**LRPAP1 (Alpha-2-macroglobulin receptor-associated protein), Homo sapiens [P30533] (entries 1 to 254 of 1016)**

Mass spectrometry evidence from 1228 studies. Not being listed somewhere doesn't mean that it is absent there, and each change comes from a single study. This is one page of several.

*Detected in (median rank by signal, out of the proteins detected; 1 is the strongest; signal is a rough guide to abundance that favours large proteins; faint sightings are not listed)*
- chorionic villus: no. 11 of 680 (1 study)
- pericytes (Homo sapiens with Severe acute respiratory syndrome coronavirus 2): no. 140 of 6500 (1 study)
- Huh7 cells (Homo sapiens with SARS coronavirus): no. 140 of 6500 (1 study)
- iPSC-derived midbrain progenitor cells: no. 160 of 6700 (1 study)
- valve interstitial cells: no. 170 of 7600 (1 study)
- pericytes (Homo sapiens with Human immunodeficiency virus 1 with Severe acute respiratory syndrome coronavirus 2): no. 170 of 6500 (1 study)
- astrocytes (Homo sapiens with Human immunodeficiency virus 1 with Severe acute respiratory syndrome coronavirus 2): no. 180 of 5600 (1 study)
- 2-cell embryo: no. 210 of 6100 (1 study)
- astrocytes (Homo sapiens with Severe acute respiratory syndrome coronavirus 2): no. 210 of 5600 (1 study)
- Huh7 cells (Homo sapiens with MERS coronavirus): no. 250 of 6900 (1 study)
- patient-derived glioblastoma cells: no. 190 of 4100 (1 study)
- germinal vesicle oocytes: no. 260 of 6000 (1 study)
- U1 cells (Homo sapiens with Human immunodeficiency virus 1): no. 280 of 6400 (1 study)
- stem cell-derived islets: no. 240 of 4700 (1 study)
- MM6 cells: no. 300 of 5900 (1 study)
- OMM2.3 cells: no. 220 of 3300 (1 study)
- synovial fibroblasts: no. 190 of 2200 (3 studies, 160 to 1000)
- OCI cells: no. 230 of 2900 (1 study)
- pericytes: no. 340 of 6500 (1 study)
- fibroblasts (Homo sapiens with Human betaherpesvirus 5): no. 350 of 6900 (1 study)
- differentiated neural progenitor cells: no. 330 of 5900 (1 study)
- BeWo b30 cells: no. 280 of 4000 (1 study)
- endometrial stromal cells: no. 160 of 1300 (1 study)
- HFFF2 cells (Homo sapiens with Human betaherpesvirus 5): no. 370 of 6800 (1 study)
- oocytes: no. 220 of 1900 (1 study)
- Mono-Mac-6 cells: no. 380 of 6000 (1 study)
- Hep3B2.1-7 cells: no. 400 of 6600 (1 study)
- TT cells: no. 450 of 8100 (1 study)
- mesangial cells: no. 430 of 6800 (1 study)
- Burkitt lymphoma tumor: no. 360 of 4900 (1 study)
- U937 cells: no. 380 of 5400 (6 studies, 180 to 510)
- CHME3 cells: no. 350 of 3800 (1 study)
- Huh7 cells (Homo sapiens with Severe acute respiratory syndrome coronavirus 2): no. 440 of 5900 (2 studies, 110 to 770)
- HFFF2 cells: no. 480 of 6700 (1 study)
- osteoblasts: no. 490 of 7100 (1 study)
- myoblasts (Homo sapiens with Zika virus): no. 340 of 3300 (1 study)
- MDA-MB-436 cells: no. 240 of 1600 (1 study)
- ACH-3P cells: no. 310 of 2600 (1 study)
- hepatic stellate cells: no. 490 of 6400 (1 study)
- 293T cells (Homo sapiens with Severe acute respiratory syndrome coronavirus 2): no. 540 of 7600 (1 study)
- HSMM-C3 cells: no. 400 of 4100 (1 study)
- blastocyst: no. 480 of 5800 (1 study)
- OV231 cells: no. 560 of 7200 (1 study)
- SGBS preadipocytes: no. 340 of 2600 (1 study)
- SKM-1 cells: no. 540 of 6000 (1 study)
- iPSC-derived astrocytes (Homo sapiens with JC polyomavirus): no. 620 of 7600 (1 study)
- N/TERT-1 keratinocytes: no. 600 of 6900 (1 study)
- PEO1 cells: no. 580 of 6300 (1 study)
- ML-2 cells: no. 560 of 5800 (1 study)
- KYSE-270 cells: no. 680 of 8300 (1 study)
- Huh7 cells: no. 640 of 7000 (12 studies, middle half 420 to 860)
- PLB-985 cells: no. 590 of 5900 (1 study)
- metastatic tumor: no. 360 of 2100 (1 study)
- testicular peritubular cells: no. 400 of 2600 (2 studies, 230 to 580)
- MNT-1 cells: no. 610 of 5800 (2 studies, 370 to 850)
- WM239A cells: no. 690 of 7200 (1 study)
- Huh7 cells (Homo sapiens with Poliovirus): no. 350 of 1800 (1 study)
- synovial membrane: no. 690 of 7000 (1 study)
- pancreatic neuroendocrine neoplasm: no. 700 of 7000 (1 study)
- cortex-derived Silk-Ovarioids: no. 200 of 580 (1 study)
- induced hepatocytes: no. 670 of 5900 (1 study)
- OVCAR-3 cells: no. 750 of 7300 (3 studies, 680 to 1300)
- mammary epithelial and breast cancer cell lines: no. 580 of 4300 (1 study)
- Huh-7 Lunet cells: no. 460 of 2700 (1 study)
- cultured adipocytes: no. 700 of 6000 (1 study)
- naive pluripotent stem cells: no. 590 of 4300 (1 study)
- testis: no. 690 of 5700 (1 study)
- trophoblast stem cells: no. 660 of 5200 (2 studies, 340 to 980)
- pleura: no. 680 of 5500 (1 study)
- SK-MEL-28 cells: no. 770 of 7000 (2 studies, 740 to 800)
- RD cells (Homo sapiens with Enterovirus A71): no. 470 of 2600 (1 study)
- GAMG cells: no. 780 of 7000 (2 studies, 730 to 840)
- monocyte-derived macrophages: no. 590 of 3900 (10 studies, middle half 510 to 940)
- HFF-1 cells (Homo sapiens with Human betaherpesvirus 5): no. 680 of 5100 (1 study)
- stem cell-derived cerebral organoids: no. 710 of 5600 (1 study)
- HK-2 cells: no. 660 of 4600 (2 studies, 440 to 880)
- H4 cells: no. 700 of 5100 (1 study)
- HFFF-TERT fibroblasts (Homo sapiens with Human betaherpesvirus 5): no. 820 of 7000 (2 studies, 770 to 860)
- SCC61 cells: no. 560 of 3300 (1 study)
- MRC-5 cells (Homo sapiens with Simian adenovirus Y25 with Severe acute respiratory syndrome coronavirus 2): no. 750 of 5900 (1 study)
- osteosarcoma cells: no. 830 of 7100 (1 study)
- VL-17A cells: no. 770 of 6100 (1 study)
- articular chondrocytes: no. 840 of 7200 (1 study)
- Caco-2 cells (Homo sapiens with Severe acute respiratory syndrome coronavirus 2): no. 710 of 5100 (4 studies, 430 to 1100)
- aortic smooth muscle cells: no. 720 of 5300 (1 study)
- Huh7 cells (Homo sapiens with Dengue virus): no. 420 of 1800 (1 study)
- MRC-5 cells: no. 590 of 3500 (3 studies, 450 to 950)
- Tig120 fibroblasts: no. 590 of 3500 (1 study)
- right atrium: no. 730 of 5200 (2 studies, 550 to 900)
- NB4 cells: no. 700 of 4900 (2 studies, 670 to 740)
- BT-549 cells: no. 770 of 5900 (4 studies, 430 to 1100)
- placenta: no. 400 of 1600 (3 studies, 360 to 770)
- SNU-423 cells: no. 830 of 6600 (1 study)
- choroid plexus organoids: no. 810 of 6300 (1 study)
- melanoma: no. 880 of 7300 (3 studies, 720 to 1900)
- cartilage chondrocytes: no. 580 of 3100 (1 study)
- OCI-AML5 cells: no. 800 of 5900 (1 study)
- chorionic villi: no. 350 of 1100 (2 studies, 290 to 410)
- limbal epithelial stem cells: no. 670 of 4100 (1 study)
- hepatic progenitor cells: no. 610 of 3400 (1 study)
- medulla-derived Silk-Ovarioids: no. 260 of 580 (1 study)
- 3D bone model: no. 610 of 3300 (1 study)
- dermal fibroblasts: no. 780 of 5300 (10 studies, middle half 570 to 1100)
- AGS cells: no. 780 of 5300 (3 studies, 700 to 1000)
- 1411H cells: no. 490 of 2100 (1 study)
- microglia: no. 920 of 7200 (1 study)
- telencephalic organoids: no. 840 of 5900 (1 study)
- ovarian clear cell carcinoma cells: no. 860 of 6100 (1 study)
- meibomian gland carcinoma cells: no. 680 of 3800 (1 study)
- iPSC-derived cardioids: no. 750 of 4600 (1 study)
- retinal pigment epithelium: no. 940 of 7100 (1 study)
- OMM2.5 cells: no. 640 of 3400 (1 study)
- thoracic aorta: no. 920 of 6800 (1 study)
- SU.86.86 cells: no. 990 of 7900 (1 study)
- fibroblasts (Homo sapiens with human cytomegalovirus): no. 910 of 6600 (1 study)
- MD55A3 cells: no. 980 of 7700 (1 study)
- ERα-CALUX cells: no. 780 of 4700 (1 study)
- SF188 cells: no. 600 of 2800 (1 study)
- embryoid bodies: no. 960 of 7200 (1 study)
- neural retina: no. 330 of 810 (1 study)
- LNCaP AI cells: no. 950 of 6700 (1 study)
- 451Lu cells: no. 730 of 4000 (1 study)
- Kasumi-1 cells: no. 780 of 4500 (3 studies, 570 to 890)
- EOL-1 cells: no. 890 of 5900 (1 study)
- THP-1 macrophages (Homo sapiens with Vaccinia virus): no. 990 of 7200 (1 study)
- bronchial epithelial cells (Homo sapiens with Severe acute respiratory syndrome coronavirus 2): no. 850 of 5400 (1 study)
- bone marrow mesenchymal stem cells: no. 740 of 4000 (3 studies, 690 to 1300)
- mammary xenograft tumor (Homo sapiens with Mus musculus): no. 1100 of 8100 (1 study)
- iPSC-derived myoblasts: no. 890 of 5700 (1 study)
- HFFF-TERT fibroblasts: no. 970 of 6900 (2 studies, 910 to 1000)
- bronchial epithelial cells (Homo sapiens with Severe acute respiratory syndrome-related coronavirus): no. 870 of 5400 (1 study)
- TEX cells: no. 980 of 6800 (1 study)
- liver spheroids: no. 920 of 5900 (1 study)
- RH36 cells: no. 780 of 4300 (1 study)
- podocytes: no. 640 of 2900 (1 study)
- UPMM2 cells: no. 650 of 3000 (1 study)
- HLE-B3 cells: no. 810 of 4600 (1 study)
- left atrium: no. 870 of 5300 (1 study)
- trophectoderm-like cells: no. 1100 of 8600 (1 study)
- cholangiocytes: no. 1000 of 7500 (1 study)
- pheochromocytoma cells: no. 730 of 3600 (1 study)
- ARPE-19 cells: no. 990 of 6600 (2 studies, 760 to 1200)
- urothelial tumoroids: no. 760 of 3800 (1 study)
- NT2 cells: no. 960 of 6100 (2 studies, 600 to 1300)
- GSC456 glioblastoma stem cells: no. 1000 of 7000 (1 study)
- gastric cancer cell lines: no. 1100 of 7500 (1 study)
- A-498 cells: no. 900 of 5300 (2 studies, 490 to 1300)
- Hs68 cells: no. 420 of 1200 (1 study)
- T-ALL cells: no. 1100 of 7500 (1 study)
- iPSC-derived neuronal cells: no. 1100 of 7600 (1 study)
- granulosa cells: no. 790 of 4000 (4 studies, 770 to 1600)
- HK-2 cells (Homo sapiens with Severe acute respiratory syndrome coronavirus 2): no. 830 of 4300 (1 study)
- GP2d cells: no. 990 of 6200 (1 study)
- HepG2 cells: no. 970 of 5800 (21 studies, middle half 750 to 1200)
- NCI-H1568 cells: no. 1100 of 7200 (1 study)
- HFF-1 cells: no. 880 of 4700 (4 studies, 610 to 1600)
- HFFF-TERT fibroblasts (Homo sapiens with Vaccinia virus): no. 1100 of 6900 (2 studies, 1000 to 1100)
- BLM cells: no. 1100 of 7700 (1 study)
- fibroblasts (Homo sapiens with Murine respirovirus): no. 1100 of 7300 (1 study)
- SKOV3-IP1 cells: no. 1000 of 6300 (1 study)
- tumor-associated macrophages: no. 890 of 4700 (2 studies, 320 to 1500)
- EBC-1 cells: no. 920 of 5000 (2 studies, 540 to 1300)
- dentate gyrus: no. 920 of 4900 (1 study)
- OKF6/TERT1 cells: no. 860 of 4100 (1 study)
- RD cells: no. 1200 of 7700 (2 studies, 630 to 1700)
- HFFF-TERT fibroblasts (Homo sapiens with human cytomegalovirus): no. 1000 of 5800 (1 study)
- metastatic pancreatic ductal adenocarcinoma tumor: no. 1100 of 7000 (1 study)
- urothelial tumor cells: no. 820 of 3700 (1 study)
- skin fibroblasts: no. 860 of 4100 (9 studies, middle half 770 to 940)
- Hs 578T cells: no. 1000 of 5600 (2 studies, 970 to 1100)
- HL-60 cells: no. 1000 of 5700 (3 studies, 680 to 2500)
- breast cell lines: no. 660 of 2300 (1 study)
- Merkel cell carcinoma xenograft tumor (Homo sapiens with Mus musculus): no. 1400 of 11000 (1 study)
- kidney cortex: no. 930 of 4600 (2 studies)
- kidney tubular epithelial cells: no. 1300 of 9200 (1 study)
- iPSC-derived retinal pigment epithelium: no. 1200 of 7600 (1 study)
- PL-21 cells: no. 1000 of 5700 (1 study)
- KG-1a cells: no. 1100 of 6000 (1 study)
- Ewing sarcoma cells: no. 1200 of 7300 (1 study)
- EA.hy926 cells: no. 1200 of 7900 (2 studies, 1200 to 1300)
- cardiac fibroblasts: no. 780 of 3200 (2 studies, 750 to 820)
- QH cells: no. 830 of 3500 (1 study)
- brown adipocytes: no. 770 of 3100 (1 study)
- mesenchymal stem cells: no. 960 of 4800 (4 studies, 290 to 1100)
- MCF7 and T47D cells: no. 1200 of 7400 (1 study)
- muscle-tendon tissue: no. 770 of 3000 (1 study)
- hESC-derived organoids: no. 1200 of 7200 (1 study)
- embryo: no. 490 of 1200 (1 study)
- LS174T cells: no. 980 of 4700 (2 studies, 470 to 1500)
- SK-OV-3 cells: no. 940 of 4400 (4 studies, 550 to 2900)
- LM2 cells: no. 1200 of 7400 (1 study)
- H460 cells: no. 790 of 3000 (1 study)
- double-positive cells: no. 1100 of 5800 (1 study)
- interventricular septum: no. 1100 of 5400 (1 study)
- pancreatic duct-like organoids: no. 1000 of 5200 (2 studies, 420 to 1700)
- hTERT RPE-1 cells: no. 1200 of 7100 (3 studies, 770 to 1700)
- prostate cancer cells: no. 980 of 4500 (4 studies, 200 to 2600)
- UPMM3 cells: no. 830 of 3200 (1 study)
- decidua: no. 640 of 1900 (1 study)
- bone marrow mesenchymal stromal cells: no. 1000 of 4800 (2 studies, 750 to 1300)
- proximal tubular epithelial cells: no. 1200 of 6400 (1 study)
- 1BR3-hTERT cells: no. 1300 of 7400 (1 study)
- HEK293A cells: no. 990 of 4400 (1 study)
- fibroblasts: no. 1100 of 5700 (6 studies, 650 to 1200)
- prefrontal cortex: no. 1400 of 8500 (1 study)
- MEL202 R625G-DEG cells: no. 1300 of 7900 (1 study)
- RKO cells: no. 1100 of 5200 (9 studies, middle half 920 to 1300)
- iPSC-derived cardiac cells: no. 1200 of 6800 (1 study)
- astrocytes: no. 950 of 4000 (3 studies, 240 to 1400)
- intestinal organoid monolayers (Homo sapiens with microbial community): no. 1200 of 6300 (1 study)
- Calu-3 cells (Homo sapiens with Severe acute respiratory syndrome coronavirus 2): no. 1300 of 7400 (3 studies, 1100 to 2800)
- A431 cells: no. 1200 of 6200 (4 studies, 730 to 1400)
- iPSC-derived neural cells: no. 1400 of 8300 (1 study)
- OV81.2 cells: no. 1300 of 7200 (1 study)
- neurons: no. 1200 of 5800 (1 study)
- SU-DIPGXIII cells: no. 780 of 2600 (1 study)
- RPE1 cells: no. 950 of 3800 (4 studies, 500 to 1300)
- induced pluripotent stem cells: no. 1300 of 7200 (19 studies, middle half 1200 to 1700)
- dental pulp stem cells: no. 1000 of 4400 (1 study)
- Flp-In T-REx 293 cells: no. 1400 of 8300 (1 study)
- myoblasts: no. 800 of 2700 (2 studies, 390 to 1200)
- HFF-1 cells (Homo sapiens with Monkeypox virus): no. 860 of 3000 (1 study)
- U-87 MG cells: no. 1100 of 5200 (4 studies, 530 to 2100)
- iPSC-derived astrocytes: no. 1300 of 6800 (4 studies, 630 to 3500)
- skeletal muscle fibers: no. 720 of 2200 (3 studies, 540 to 870)
- KM12L4a cells: no. 1200 of 5600 (1 study)
- NCI-H23 cells: no. 1200 of 6100 (2 studies, 1000 to 1400)
- maternal-fetal contact region: no. 540 of 1200 (1 study)
- PC-3 cells: no. 1300 of 6600 (8 studies, middle half 1000 to 2000)
- pancreatic cancer cell lines: no. 930 of 3500 (1 study)
- U251 cells: no. 1200 of 5400 (3 studies, 640 to 3400)
- DKFZ-BT66 cells: no. 1200 of 5700 (1 study)
- melanoma tumor: no. 830 of 2700 (1 study)
- THP-1 cells (Homo sapiens with Mycobacterium marinum): no. 880 of 3100 (1 study)
- foreskin fibroblasts: no. 880 of 3000 (3 studies, 590 to 1100)
- neural stem cells: no. 1500 of 8400 (2 studies, 680 to 2300)
- LM3 cells: no. 1200 of 5300 (1 study)
- bone marrow stromal stem cells: no. 980 of 3700 (1 study)
- Ishikawa cells: no. 1200 of 5400 (2 studies, 980 to 1400)
- coronary artery: no. 480 of 880 (1 study)
- A549-hACE2 cells: no. 1300 of 6700 (1 study)
- SCC-25 cells: no. 920 of 3300 (1 study)
- SET-2 cells: no. 1300 of 5900 (1 study)
- SNU-C5 cells (Homo sapiens with Escherichia coli): no. 1600 of 9100 (1 study)
- RT-112 cells: no. 830 of 2600 (2 studies, 750 to 910)
- cancer-associated fibroblasts: no. 1400 of 6700 (2 studies, 980 to 1700)
- iPSC-derived microglia: no. 1100 of 4800 (4 studies, 880 to 2200)
- ovarian tumor: no. 1400 of 7300 (3 studies, 1300 to 1800)
- kidney tubulointerstitium: no. 1400 of 6800 (1 study)
- 1321N1 cells: no. 1700 of 11000 (1 study)
- pluripotent stem cells: no. 1300 of 5600 (1 study)
- OE19 cells: no. 950 of 3200 (1 study)
- A549 cells (Homo sapiens with Influenza A virus): no. 1500 of 8600 (3 studies, 1300 to 3700)
- T24 cells: no. 1300 of 5700 (3 studies, 1200 to 3300)